Klrk1 – NKG2-D type II integral membrane protein in Mus musculus [O54709]

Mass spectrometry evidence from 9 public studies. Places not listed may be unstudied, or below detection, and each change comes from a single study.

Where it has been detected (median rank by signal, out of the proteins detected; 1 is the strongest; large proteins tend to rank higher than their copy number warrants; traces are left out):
- natural killer cells — no. 2200 of 4600 (1 study)
- CD8+ T cells — no. 4000 of 7000 (2 studies, 3200 to 4900)
- cytotoxic T cells — no. 4500 of 6600 (1 study)
- T cells — no. 5100 of 7400 (1 study)

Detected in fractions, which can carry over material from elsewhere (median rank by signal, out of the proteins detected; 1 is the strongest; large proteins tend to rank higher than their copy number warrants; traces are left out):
- T-cell blasts, T-cell immunological synaptosomes — no. 980 of 3300 (1 study)

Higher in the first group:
- primary CD4+ T cells from mice transduced with an empty vector; CD3/CD28 activation for 24 h vs non-stimulated, empty vector: 1.8x (n=4)
- primary CD4+ T cells from mice transduced with an empty vector; CD3/CD28 activation for 48 h vs non-stimulated, empty vector: 2.6x (n=4)
- CD8+ T cells from wild-type mice; CD3/CD28 stimulation for 48 h vs not stimulated, Foxk1 knockout: quantified only in KO 48 h (n=4)
- phagosomes isolated from RAW264.7 mouse macrophages; IFN-γ activation vs resting: quantified only in IFN-γ (n=3)

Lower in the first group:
- primary CD4+ T cells from mice transduced with a Foxk1 vector vs primary CD4+ T cells from mice transduced with an empty vector; FOXK1 overexpression vs empty vector, both activated with CD3/CD28 for 48 h: 1.5x (n=4)